Staphylococcus aureus fnbA Fibronectin-binding protein A [P14738]

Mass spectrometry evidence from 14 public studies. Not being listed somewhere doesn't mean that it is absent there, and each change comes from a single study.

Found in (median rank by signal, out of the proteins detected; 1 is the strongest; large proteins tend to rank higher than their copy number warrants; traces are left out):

- cultured cells  #560 of 1500 (5 studies, 360 to 670)

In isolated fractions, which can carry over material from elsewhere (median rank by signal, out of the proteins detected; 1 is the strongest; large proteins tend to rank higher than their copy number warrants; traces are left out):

- cultured cells, cell surface  #92 of 750 (1 study)
- cultured cells, culture medium  #100 of 950 (2 studies, 82 to 130)

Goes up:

- pooled human serum (2 h) vs RPMI 1640 medium (2 h) [Staphylococcus aureus strain BPH2760 cultured cells]: 6.2-fold (n=6)
- pooled human serum (2 h) vs RPMI 1640 medium (2 h) [Staphylococcus aureus strain BPH2819 cultured cells]: 5.5-fold (n=6)
- stp deletion vs wild type [Staphylococcus aureus cultures exposed to acidic DMEM]: 2.4-fold (n=4)
- pknB deletion vs wild type [Staphylococcus aureus cultures exposed to acidic DMEM]: 3-fold (n=4)
- monensin-resistant mutant 1 vs susceptible parent strain [Staphylococcus aureus USA300 JE2 strains grown in Mueller-Hinton broth]: 3.2-fold (n=2)
- cefazolin (16 µg/mL) vs untreated [Staphylococcus aureus USA300 JE2 cultures in BHI broth]: quantified only in cefazolin (n=3)

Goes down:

- crizotinib (0.5x MIC, 1 h) vs untreated [S. aureus Newman cultured in TSB]: 2.9-fold (n=3)
- crizotinib (0.5x MIC, 2 h) vs untreated [S. aureus Newman cultured in TSB]: 1.5-fold (n=3)
- A549 cell infection environment vs TSB medium [ciprofloxacin-resistant Staphylococcus aureus (strain NCTC 8325 background)]: 2.7-fold (n=3)
- A549 cell infection environment vs TSB medium [ciprofloxacin-sensitive Staphylococcus aureus (strain NCTC 8325 background)]: 2.7-fold (n=3)
- monensin-resistant mutant 2 vs susceptible parent strain [Staphylococcus aureus USA300 JE2 strains grown in Mueller-Hinton broth]: 3.2-fold (n=2)
- monensin-resistant mutant 3 vs susceptible parent strain [Staphylococcus aureus USA300 JE2 strains grown in Mueller-Hinton broth]: 1.7-fold (n=2)
- monensin-resistant mutant 4 vs susceptible parent strain [Staphylococcus aureus USA300 JE2 strains grown in Mueller-Hinton broth]: 4.8-fold (n=2)
- 6 µM L15 (5 h) vs DMSO [Staphylococcus aureus USA300 Lac (JE2) cells]: 2.2-fold (n=4)
- 16 h vs 3 h of growth [cells of Staphylococcus aureus USA300 LAC grown in TSB]: quantified only in 3 h (n=4)
- 16 h vs 3 h of growth [secreted proteins from Staphylococcus aureus USA300 LAC cultures grown in TSB]: 6.5-fold (n=4)

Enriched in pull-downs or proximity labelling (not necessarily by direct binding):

- 3 µM L15 probe vs DMSO [Staphylococcus aureus USA300 Lac (JE2) cells, UV-irradiated, biotin-clicked and streptavidin-enriched]: 2.8-fold (n=4)
- 6 µM L15 probe vs DMSO [Staphylococcus aureus USA300 Lac (JE2) cells, UV-irradiated, biotin-clicked and streptavidin-enriched]: 3-fold (n=4)